Title: RPS26, Small ribosomal subunit protein eS26 in Sus scrofa

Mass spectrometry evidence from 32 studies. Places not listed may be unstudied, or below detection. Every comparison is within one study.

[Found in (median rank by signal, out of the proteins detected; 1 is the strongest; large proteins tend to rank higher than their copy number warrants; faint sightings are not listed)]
  pancreatic ductal organoids [no. 190 of 8300 (1 study)]
  muscle satellite cells [no. 160 of 2700 (1 study)]
  stomach fundus [no. 150 of 2400 (1 study)]
  stomach pylorus [no. 170 of 3000 (1 study)]
  distal colon [no. 200 of 3200 (1 study)]
  ileum [no. 220 of 3300 (1 study)]
  proximal colon [no. 230 of 3500 (1 study)]
  cartilage [no. 34 of 54 (1 study)]
  duodenum [no. 330 of 3500 (1 study)]
  jejunum (Sus scrofa domesticus with Porcine epidemic diarrhea virus) [no. 240 of 1300 (1 study)]
  lung [no. 490 of 4600 (1 study)]
  pancreas [no. 610 of 6500 (2 studies, 67 to 1200)]
  liver [no. 530 of 3700 (2 studies, 110 to 940)]
  IPEC-J2 cells (Sus scrofa with Salmonella enterica) [no. 390 of 2100 (1 study)]
  jejunum [no. 320 of 1300 (1 study)]
  skeletal muscle [no. 490 of 2600 (2 studies, 400 to 570)]
  articular cartilage [no. 230 of 520 (1 study)]
  lung [no. 800 of 6100 (1 study)]
  peripheral blood mononuclear cells [no. 550 of 2800 (1 study)]
  IPEC-J2 cells [no. 470 of 2000 (1 study)]
  cecum [no. 640 of 3500 (1 study)]
  longissimus dorsi muscle [no. 820 of 5100 (1 study)]
  heart left ventricle [no. 720 of 3500 (1 study)]
  bladder urothelium [no. 300 of 490 (1 study)]
  small intestine submucosa [no. 540 of 1300 (1 study)]
  breast [no. 700 of 2200 (1 study)]
  skeletal muscle (upper arm) [no. 600 of 1600 (1 study)]
  right atrium [no. 1200 of 5200 (1 study)]
  triceps brachii muscle [no. 550 of 950 (1 study)]
  left ventricle [no. 1300 of 5000 (1 study)]
  biceps femoris muscle [no. 580 of 910 (1 study)]
  airway leukocytes [no. 980 of 2400 (1 study)]
  right ventricle [no. 1400 of 5000 (1 study)]
  left atrium [no. 1500 of 5200 (1 study)]
  oocytes [no. 850 of 1700 (1 study)]
  skeletal muscle (thigh) [no. 860 of 1700 (1 study)]
  vocal fold [no. 940 of 1600 (1 study)]
  heart [no. 980 of 1700 (1 study)]
  caudate nucleus [no. 2000 of 5100 (1 study)]
  granulosa cells [no. 1900 of 4300 (1 study)]
  cerebral cortex [no. 2000 of 4600 (1 study)]
  jejunum [no. 1900 of 3500 (1 study)]
  anterior pituitary cells [no. 3900 of 6400 (1 study)]

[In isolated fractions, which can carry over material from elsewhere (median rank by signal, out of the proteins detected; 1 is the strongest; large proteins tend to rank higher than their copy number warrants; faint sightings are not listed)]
  liver, microsomes [no. 38 of 1800 (1 study)]
  small intestine, extracellular matrix [no. 170 of 700 (1 study)]
  liver, microsomes [no. 280 of 1600 (1 study)]
  gastric parietal cells, tubulovesicles [no. 650 of 2400 (1 study)]

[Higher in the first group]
  skeletal muscle (tibialis cranialis) of 3.5-month-old pigs; Duchenne muscular dystrophy model (DMD exon 52 deletion) vs wild type: 1.8-fold (n=3)